== SNW1 (SNW domain containing 1), Sus scrofa [I3L897] ==

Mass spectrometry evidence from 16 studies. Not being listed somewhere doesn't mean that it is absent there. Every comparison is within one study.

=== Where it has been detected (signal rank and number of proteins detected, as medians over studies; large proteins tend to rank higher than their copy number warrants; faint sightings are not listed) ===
pancreatic ductal organoids  #1300 of 8300 (1 study)
granulosa cells  #1200 of 4300 (1 study)
pancreas  #1800 of 6500 (2 studies, 1600 to 1900)
anterior pituitary cells  #1800 of 6400 (1 study)
endometrium  #1800 of 5100 (1 study)
IPEC-J2 cells  #1400 of 2000 (1 study)
jejunum  #1800 of 3500 (1 study)
liver  #2500 of 5600 (1 study)
ileum  #2000 of 3300 (1 study)
right atrium  #2700 of 5200 (1 study)
longissimus dorsi muscle  #2700 of 5100 (1 study)
kidney  #2300 of 3300 (1 study)
pituitary gland  #3100 of 6400 (1 study)
lung lower lobe  #2200 of 3200 (1 study)
left atrium  #2900 of 5200 (1 study)
right ventricle  #2900 of 5000 (1 study)
duodenum  #2400 of 3500 (1 study)
left ventricle  #3000 of 5000 (1 study)
lung  #3000 of 4600 (1 study)
lung  #3600 of 6100 (1 study)

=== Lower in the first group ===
longissimus dorsi muscle of large-body Lijiang pigs; 6 months vs 0 months old, large-body Lijiang pigs: 2× (n=3)
longissimus dorsi muscle of small-body Lijiang pigs; 6 months vs 0 months old, small-body Lijiang pigs: 1.8× (n=3)